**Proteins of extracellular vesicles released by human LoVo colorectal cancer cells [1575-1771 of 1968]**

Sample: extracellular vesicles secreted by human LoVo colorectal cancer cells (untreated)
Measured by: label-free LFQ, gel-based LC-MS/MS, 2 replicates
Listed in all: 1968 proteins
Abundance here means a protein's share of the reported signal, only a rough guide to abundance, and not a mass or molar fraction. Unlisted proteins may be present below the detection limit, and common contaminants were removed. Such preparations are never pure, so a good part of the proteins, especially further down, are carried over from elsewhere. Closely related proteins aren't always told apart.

WD repeat-containing protein 11 (WDR11): 16 ppm; Phosphatidylinositol-binding clathrin assembly protein (PICALM/SNAP91): 16 ppm, found in 1 of 2; Diphosphoinositol polyphosphate phosphohydrolase 2 (NUDT4): 16 ppm, found in 1 of 2; Ras suppressor protein 1 (RSU1): 16 ppm, found in 1 of 2; Protein transport protein Sec24A (SEC24A): 16 ppm, found in 1 of 2; Geranylgeranyl transferase type-2 subunit alpha (RABGGTA): 16 ppm, found in 1 of 2; NudC domain-containing protein 1 (NUDCD1): 16 ppm, found in 1 of 2; Dipeptidyl peptidase 9 (DPP9): 16 ppm, found in 1 of 2; Dynein light chain 2, cytoplasmic (DYNLL2): 16 ppm, found in 1 of 2; EKC/KEOPS complex subunit TP53RK (TP53RK): 16 ppm, found in 1 of 2; Proteasome subunit beta type-2 (PSMB2): 16 ppm, found in 1 of 2.
Zinc finger protein ZPR1 (ZPR1): 16 ppm, found in 1 of 2; WD40 repeat-containing protein SMU1 (SMU1): 16 ppm, found in 1 of 2; DCC-interacting protein 13-alpha (APPL1): 16 ppm; DNA-directed RNA polymerase I subunit RPA1 (POLR1A): 16 ppm, found in 1 of 2; cAMP-dependent protein kinase catalytic subunit alpha (PRKACA/PRKACB): 15 ppm, found in 1 of 2; Serine/threonine-protein kinase MRCK beta (CDC42BPB): 15 ppm, found in 1 of 2; Proprotein convertase subtilisin/kexin type 6 (PCSK6): 15 ppm, found in 1 of 2; Tyrosine-protein kinase CSK (CSK/MATK): 15 ppm, found in 1 of 2; Galactosylgalactosylxylosylprotein 3-beta-glucuronosyltransferase 3 (B3GAT3/B3GAT2): 15 ppm, found in 1 of 2; Desmoglein-3 (DSG3): 15 ppm, found in 1 of 2; RNA-binding protein RO60 (RO60): 15 ppm, found in 1 of 2.
ADP-ribosylation factor-like protein 15 (ARL15): 15 ppm, found in 1 of 2; Centrosomal protein of 55 kDa (CEP55): 15 ppm, found in 1 of 2; Lysosomal acid glucosylceramidase (GBA1): 15 ppm, found in 1 of 2; Casein kinase I isoform gamma-3 (CSNK1G3): 15 ppm, found in 1 of 2; Peptidylprolyl isomerase domain and WD repeat-containing protein 1 (PPWD1): 15 ppm, found in 1 of 2; Poly(U)-binding-splicing factor PUF60 (PUF60): 15 ppm, found in 1 of 2; Sorting nexin-5 (SNX5): 15 ppm, found in 1 of 2; Ladinin-1 (LAD1): 15 ppm, found in 1 of 2; Tetraspanin-15 (TSPAN15): 15 ppm, found in 1 of 2; Major prion protein (PRNP): 15 ppm, found in 1 of 2; Cullin-2 (CUL2): 15 ppm.
Probable ATP-dependent RNA helicase DDX47 (DDX47): 15 ppm, found in 1 of 2; CAP-Gly domain-containing linker protein 1 (CLIP1): 15 ppm, found in 1 of 2; Disintegrin and metalloproteinase domain-containing protein 17 (ADAM17): 15 ppm, found in 1 of 2; Protein SAAL1 (SAAL1): 15 ppm, found in 1 of 2; Vesicle-associated membrane protein 5 (VAMP5): 15 ppm, found in 1 of 2; Keratinocyte-associated protein 3 (KRTCAP3): 15 ppm, found in 1 of 2; Sushi repeat-containing protein SRPX (SRPX): 15 ppm, found in 1 of 2; Alpha-adducin (ADD1/ADD2): 15 ppm, found in 1 of 2; Protein FAM3D (FAM3D): 15 ppm, found in 1 of 2; 18S rRNA (guanine-N(7))-methyltransferase (BUD23): 15 ppm, found in 1 of 2; Transmembrane emp24 domain-containing protein 7 (TMED7/TICAM2): 14 ppm, found in 1 of 2.
Ethanolamine-phosphate cytidylyltransferase (PCYT2): 14 ppm, found in 1 of 2; Cyclin-dependent kinase 2 (CDK2/CDK3/CDK15): 14 ppm, found in 1 of 2; eIF5-mimic protein 2 (BZW1): 14 ppm, found in 1 of 2; Follistatin (FST): 14 ppm, found in 1 of 2; ATPase GET3 (GET3): 14 ppm, found in 1 of 2; Replication factor C subunit 4 (RFC4): 14 ppm, found in 1 of 2; Vascular endothelial growth factor receptor 1 (FLT1): 14 ppm, found in 1 of 2; Serine/threonine-protein kinase VRK1 (VRK1): 14 ppm, found in 1 of 2; Ephrin type-B receptor 6 (EPHB6): 14 ppm, found in 1 of 2; Glutamine synthetase (GLUL): 14 ppm, found in 1 of 2; Polypeptide N-acetylgalactosaminyltransferase 6 (GALNT6): 14 ppm, found in 1 of 2.
Glycogen synthase kinase-3 alpha (GSK3A): 14 ppm, found in 1 of 2; Non-selective voltage-gated ion channel VDAC1 (VDAC1): 14 ppm, found in 1 of 2; Lysosomal alpha-mannosidase (MAN2B1): 14 ppm, found in 1 of 2; Ribosomal protein S6 kinase alpha-3 (RPS6KA3/MAST3/MAST1/…): 14 ppm, found in 1 of 2; Ribosome biogenesis protein BRX1 homolog (BRIX1): 14 ppm, found in 1 of 2; Adipocyte plasma membrane-associated protein (APMAP): 14 ppm, found in 1 of 2; 1-phosphatidylinositol 4,5-bisphosphate phosphodiesterase beta-3 (PLCB3): 14 ppm, found in 1 of 2; ATP-binding cassette sub-family F member 1 (ABCF1): 14 ppm, found in 1 of 2; Prohibitin 1 (PHB1): 14 ppm, found in 1 of 2; Eukaryotic translation initiation factor 3 subunit G (EIF3G): 14 ppm, found in 1 of 2; Vesicle-fusing ATPase (NSF): 14 ppm, found in 1 of 2.
Anillin (ANLN): 14 ppm, found in 1 of 2; Disintegrin and metalloproteinase domain-containing protein 9 (ADAM9): 14 ppm, found in 1 of 2; Gigaxonin (GAN): 14 ppm, found in 1 of 2; Guanine nucleotide-binding protein subunit beta-like protein 1 (GNB1L): 14 ppm, found in 1 of 2; (E3-independent) E2 ubiquitin-conjugating enzyme (UBE2O): 14 ppm, found in 1 of 2; Ubiquitin conjugation factor E4 A (UBE4A): 14 ppm; Gamma-synuclein (SNCG): 14 ppm, found in 1 of 2; RNA polymerase-associated protein CTR9 homolog (CTR9): 14 ppm, found in 1 of 2; Polyadenylate-binding protein 2 (PABPN1/BCL2L2/PABPN1L): 14 ppm, found in 1 of 2; Cell adhesion molecule 4 (CADM4): 14 ppm, found in 1 of 2; Exportin-4 (XPO4): 13 ppm, found in 1 of 2.
Fatty acid CoA ligase Acsl3 (ACSL3): 13 ppm, found in 1 of 2; Isocitrate dehydrogenase [NADP], mitochondrial (IDH2): 13 ppm, found in 1 of 2; Condensin complex subunit 1 (NCAPD2/FKBP4): 13 ppm, found in 1 of 2; Solute carrier family 12 member 7 (SLC12A7): 13 ppm, found in 1 of 2; Ras-related GTP-binding protein C (RRAGC/RRAGD): 13 ppm, found in 1 of 2; WASH complex subunit 5 (WASHC5): 13 ppm; Pyridoxal phosphate homeostasis protein (PLPBP): 13 ppm, found in 1 of 2; Exosome complex component RRP42 (EXOSC7): 13 ppm, found in 1 of 2; Protein tweety homolog 2 (TTYH2): 13 ppm, found in 1 of 2; Tyrosine-protein kinase JAK1 (JAK1): 13 ppm, found in 1 of 2; UL16-binding protein 3 (ULBP3/ULBP1): 13 ppm, found in 1 of 2.
BAG family molecular chaperone regulator 5 (BAG5): 13 ppm; Reticulon-4 receptor (RTN4R): 13 ppm, found in 1 of 2; Non-selective voltage-gated ion channel VDAC2 (VDAC2): 13 ppm, found in 1 of 2; Unconventional myosin-Ia (MYO1A): 13 ppm, found in 1 of 2; Acidic leucine-rich nuclear phosphoprotein 32 family member E (ANP32E): 13 ppm, found in 1 of 2; PDZ and LIM domain protein 1 (PDLIM1): 13 ppm, found in 1 of 2; Probable cytosolic iron-sulfur protein assembly protein CIAO1 (CIAO1): 13 ppm, found in 1 of 2; Angio-associated migratory cell protein (AAMP): 13 ppm, found in 1 of 2; Pre-mRNA-processing factor 6 (PRPF6): 13 ppm, found in 1 of 2; Carboxypeptidase D (CPD): 13 ppm; Nectin-2 (NECTIN2): 13 ppm, found in 1 of 2.
Nardilysin (NRDC): 13 ppm, found in 1 of 2; CCR4-NOT transcription complex subunit 9 (CNOT9): 13 ppm, found in 1 of 2; Proline-serine-threonine phosphatase-interacting protein 2 (PSTPIP2): 13 ppm; PC4 and SFRS1-interacting protein (PSIP1): 13 ppm, found in 1 of 2; RNA-binding protein 4 (RBM4/RBM4B): 13 ppm, found in 1 of 2; Phosphatidylinositol 4-kinase type 2-alpha (PI4K2A): 13 ppm, found in 1 of 2; NudC domain-containing protein 2 (NUDCD2): 12 ppm, found in 1 of 2; Alpha-N-acetylgalactosaminidase (NAGA): 12 ppm, found in 1 of 2; Exosome complex component MTR3 (EXOSC6): 12 ppm, found in 1 of 2; SRSF protein kinase 1 (SRPK1): 12 ppm, found in 1 of 2; Pseudouridylate synthase 7 homolog (PUS7): 12 ppm, found in 1 of 2.
V-type proton ATPase subunit H (ATP6V1H): 12 ppm, found in 1 of 2; Serine/threonine-protein kinase TBK1 (TBK1/IKBKE): 12 ppm, found in 1 of 2; Noelin (OLFM1): 12 ppm, found in 1 of 2; WD repeat-containing protein 48 (WDR48): 12 ppm, found in 1 of 2; P2X purinoceptor 4 (P2RX4): 12 ppm, found in 1 of 2; Testis-expressed protein 264 (TEX264): 12 ppm, found in 1 of 2; Small COPII coat GTPase SAR1A (SAR1A): 12 ppm, found in 1 of 2; Trophoblast glycoprotein (TPBG): 12 ppm, found in 1 of 2; N-acetyl-D-glucosamine kinase (NAGK): 12 ppm, found in 1 of 2; Receptor-type tyrosine-protein phosphatase alpha (PTPRA): 12 ppm, found in 1 of 2; Protein BUD31 homolog (BUD31): 12 ppm, found in 1 of 2.
E3 ubiquitin-protein ligase NEDD4-like (NEDD4L): 12 ppm, found in 1 of 2; Nuclear pore complex protein Nup205 (NUP205): 12 ppm, found in 1 of 2; Translation initiation factor eIF2B subunit beta (EIF2B2): 12 ppm, found in 1 of 2; Arginase-1 (ARG1): 12 ppm, found in 1 of 2; Calpastatin (CAST): 12 ppm, found in 1 of 2; Metal transporter CNNM4 (CNNM4): 12 ppm, found in 1 of 2; DNA replication licensing factor MCM4 (MCM4): 12 ppm, found in 1 of 2; Glycerol-3-phosphate dehydrogenase 1-like protein (GPD1L): 12 ppm, found in 1 of 2; RNA-binding protein 14 (RBM14): 12 ppm, found in 1 of 2; Ubiquitin domain-containing protein 2 (UBTD2): 11 ppm, found in 1 of 2; Soluble lamin-associated protein of 75 kDa (FAM169A): 11 ppm, found in 1 of 2.
DNA topoisomerase 2-beta (TOP2B): 11 ppm, found in 1 of 2; Vacuolar protein sorting-associated protein 11 homolog (VPS11): 11 ppm, found in 1 of 2; Sodium/myo-inositol cotransporter (SLC5A3): 11 ppm, found in 1 of 2; Axin interactor, dorsalization-associated protein (AIDA): 11 ppm, found in 1 of 2; C-terminal-binding protein 2 (CTBP2): 11 ppm, found in 1 of 2; C-X-C motif chemokine 16 (CXCL16): 11 ppm, found in 1 of 2; Peptidyl-prolyl cis-trans isomerase FKBP5 (FKBP5): 11 ppm, found in 1 of 2; BRISC complex subunit Abraxas 2 (ABRAXAS2): 11 ppm, found in 1 of 2; Cyclic GMP-AMP synthase (CGAS): 11 ppm, found in 1 of 2; Eukaryotic translation initiation factor 4 gamma 2 (EIF4G2): 11 ppm, found in 1 of 2; BAG family molecular chaperone regulator 3 (BAG3): 11 ppm, found in 1 of 2.
Attractin (ATRN): 11 ppm, found in 1 of 2; ATP-dependent DNA/RNA helicase DHX36 (DHX36): 11 ppm, found in 1 of 2; Inactive serine protease 35 (PRSS35): 11 ppm, found in 1 of 2; Pumilio homolog 3 (PUM3): 11 ppm, found in 1 of 2; Active breakpoint cluster region-related protein (ABR): 11 ppm, found in 1 of 2; Sortilin (SORT1): 11 ppm, found in 1 of 2; H/ACA ribonucleoprotein complex subunit 1 (GAR1): 11 ppm, found in 1 of 2; Polypeptide N-acetylgalactosaminyltransferase 1 (GALNT1/GALNT13): 11 ppm, found in 1 of 2; Thiosulfate:glutathione sulfurtransferase (TSTD1): 11 ppm, found in 1 of 2; Serine/threonine-protein phosphatase 5 (PPP5C): 11 ppm, found in 1 of 2; Tumor necrosis factor receptor superfamily member 10A (TNFRSF10A): 11 ppm, found in 1 of 2.
Notchless protein homolog 1 (NLE1): 11 ppm, found in 1 of 2; Importin subunit alpha-7 (KPNA6/KPNA5): 11 ppm, found in 1 of 2; Alpha-1,6-mannosyl-glycoprotein 2-beta-N-acetylglucosaminyltransferase (MGAT2): 11 ppm, found in 1 of 2; Golgin subfamily A member 3 (GOLGA3): 11 ppm, found in 1 of 2; Ethylmalonyl-CoA decarboxylase (ECHDC1): 11 ppm, found in 1 of 2; C-Jun-amino-terminal kinase-interacting protein 4 (SPAG9/MAPK8IP3): 11 ppm, found in 1 of 2; Isoleucine--tRNA ligase, mitochondrial (IARS2): 11 ppm, found in 1 of 2; Serine/threonine-protein phosphatase 2A 56 kDa regulatory subunit epsilon isoform (PPP2R5E/PPP2R5B): 11 ppm, found in 1 of 2; Inorganic pyrophosphatase 2, mitochondrial (PPA2): 11 ppm, found in 1 of 2; Chloride intracellular channel protein 3 (CLIC3): 11 ppm, found in 1 of 2; Plasma membrane calcium-transporting ATPase 4 (ATP2B4): 11 ppm, found in 1 of 2.
2',5'-phosphodiesterase 12 (PDE12): 10 ppm, found in 1 of 2; Transmembrane emp24 domain-containing protein 4 (TMED4): 10 ppm, found in 1 of 2; Fibroleukin (FGL2): 10 ppm, found in 1 of 2; PCI domain-containing protein 2 (PCID2): 10 ppm, found in 1 of 2; N-alpha-acetyltransferase 10 (NAA10/NAA11): 10 ppm, found in 1 of 2; Sorting nexin-17 (SNX17): 10 ppm, found in 1 of 2; Alpha-parvin (PARVA): 10 ppm, found in 1 of 2; Sodium- and chloride-dependent taurine transporter (SLC6A6/SLC6A13/SLC6A11): 10 ppm, found in 1 of 2; Sorting nexin-1 (SNX1): 10 ppm, found in 1 of 2; Kinesin light chain 4 (KLC4/KLC3): 10 ppm, found in 1 of 2; Guanine nucleotide-binding protein G(q) subunit alpha (GNAQ): 10 ppm, found in 1 of 2.
Cleavage stimulation factor subunit 3 (CSTF3): 10 ppm, found in 1 of 2; N-alpha-acetyltransferase 25, NatB auxiliary subunit (NAA25): 10 ppm, found in 1 of 2; Bone morphogenetic protein 1 (BMP1/TLL2/TLL1): 10 ppm; Sedoheptulokinase (SHPK): 10 ppm, found in 1 of 2; Tubulin beta-2A chain (TUBB2A): 10 ppm, found in 1 of 2; V-type proton ATPase 116 kDa subunit a 1 (ATP6V0A1): 10 ppm, found in 1 of 2; Serine/threonine-protein kinase TAO3 (TAOK3): 10 ppm, found in 1 of 2; Coiled-coil domain-containing protein 80 (CCDC80): 10 ppm, found in 1 of 2; RNA transcription, translation and transport factor protein (RTRAF): 10 ppm, found in 1 of 2; Protein POF1B (POF1B): 10 ppm, found in 1 of 2; Cullin-5 (CUL5): 9.9 ppm, found in 1 of 2.
Protein sprouty homolog 4 (SPRY4): 9.9 ppm, found in 1 of 2; AP-3 complex subunit beta-1 (AP3B1): 9.9 ppm, found in 1 of 2; Somatomedin-B and thrombospondin type-1 domain-containing protein (SBSPON): 9.9 ppm, found in 1 of 2; Nicotinate phosphoribosyltransferase (NAPRT): 9.8 ppm, found in 1 of 2; Receptor-type tyrosine-protein phosphatase epsilon (PTPRE): 9.8 ppm, found in 1 of 2; Nucleolar transcription factor 1 (UBTF): 9.8 ppm, found in 1 of 2; Mini-chromosome maintenance complex-binding protein (MCMBP): 9.8 ppm, found in 1 of 2; Cyclin-dependent kinase 9 (CDK9): 9.7 ppm, found in 1 of 2; Serpin B9 (SERPINB9): 9.7 ppm, found in 1 of 2; DNA-directed RNA polymerase III subunit RPC1 (POLR3A): 9.6 ppm, found in 1 of 2.